Title: cse1l Exportin-2, Xenopus tropicalis

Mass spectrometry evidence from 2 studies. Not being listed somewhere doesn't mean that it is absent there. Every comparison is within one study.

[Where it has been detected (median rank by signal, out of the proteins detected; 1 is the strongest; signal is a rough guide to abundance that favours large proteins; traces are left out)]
embryo [#41 of 1900 (1 study)]
back skin [#930 of 2100 (1 study)]
toe tip [#1000 of 2300 (1 study)]
toe tip with claw [#1100 of 2100 (1 study)]